**Jon25Bii (Jonah 25Bii, isoform A), Drosophila melanogaster [Q9VMX8]**

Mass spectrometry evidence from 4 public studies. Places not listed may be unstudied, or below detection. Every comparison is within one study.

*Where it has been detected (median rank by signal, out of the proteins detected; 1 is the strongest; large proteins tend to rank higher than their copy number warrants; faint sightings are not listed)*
• midgut [no. 630 of 2400 (1 study)]
• larva [no. 1600 of 5100 (2 studies, 900 to 2300)]
• prepupa [no. 4400 of 6900 (1 study)]

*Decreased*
• P. entomophila infection (6 h) vs uninfected [dissected guts of adult male Drosophila melanogaster]: 2.7× (n=5)
• P. entomophila infection (16 h) vs uninfected [dissected guts of adult female Drosophila melanogaster]: 37× (n=5)
• 0 h RPF vs -4 h RPF [midguts of w1118 Drosophila melanogaster animals]: 12× (n=4)
• +2 h RPF vs 0 h RPF [midguts of w1118 Drosophila melanogaster animals]: 2.1× (n=4)